== GH11935p (Ostgamma) in Drosophila melanogaster [Q8SY53] ==

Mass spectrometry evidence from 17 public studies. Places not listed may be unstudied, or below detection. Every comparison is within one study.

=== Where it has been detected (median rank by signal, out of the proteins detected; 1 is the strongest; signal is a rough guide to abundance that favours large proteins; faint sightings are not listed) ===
- male accessory gland — no. 130 of 1500 (1 study)
- prepupa — no. 890 of 6900 (1 study)
- S2R+ cells — no. 1000 of 4200 (1 study)
- larva — no. 1200 of 5100 (2 studies, 1100 to 1400)
- whole body — no. 1200 of 4300 (2 studies, 1200 to 1300)
- midgut — no. 840 of 1900 (2 studies, 760 to 930)
- female reproductive tract — no. 820 of 1700 (1 study)
- flight muscle — no. 960 of 2200 (1 study)
- testis — no. 2100 of 5700 (1 study)
- head — no. 2300 of 5300 (3 studies, 1600 to 2500)

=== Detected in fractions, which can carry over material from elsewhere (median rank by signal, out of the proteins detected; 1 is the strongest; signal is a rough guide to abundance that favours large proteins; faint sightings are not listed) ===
- S2 cells, lipid droplets — no. 320 of 4100 (1 study)
- L2-4 cells, final pellet — no. 310 of 3300 (1 study)
- embryo, nucleus — no. 460 of 3600 (1 study)
- L2-4 cells, membranes — no. 560 of 3900 (1 study)
- Kc167 cells, nucleus — no. 540 of 3600 (1 study)
- L2-4 cells, soluble nuclear extract — no. 650 of 3800 (1 study)
- L2-4 cells, chromatin — no. 700 of 3400 (1 study)

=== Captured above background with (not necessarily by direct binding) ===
- Golgi Mgat2-TurboID vs cytosolic V5-TurboID labeling [NeutrAvidin pull-downs of biotinylated proteins from fat body of Drosophila melanogaster larvae 6 h after wing imaginal disc ablation]: 42× (n=3)
- ER BirA*G3-ER vs cytosolic V5-TurboID labeling [NeutrAvidin pull-downs of biotinylated proteins from fat body of Drosophila melanogaster larvae 6 h after wing imaginal disc ablation]: 41× (n=3)
- Golgi Mgat2-TurboID vs lacZ without TurboID [NeutrAvidin pull-downs of biotinylated proteins from fat body of Drosophila melanogaster larvae 6 h after wing imaginal disc ablation]: quantified only in Golgi Mgat2-TurboID (n=3)
- Golgi Mgat2-TurboID vs lacZ without TurboID [NeutrAvidin pull-downs of biotinylated proteins from fat body of non-ablated Drosophila melanogaster larvae, sampled at the 0 h time point]: 18× (n=3)
- Golgi Mgat2-TurboID vs lacZ without TurboID [NeutrAvidin pull-downs of biotinylated proteins from fat body of non-ablated Drosophila melanogaster larvae, sampled at the 6 h time point]: 21× (n=3)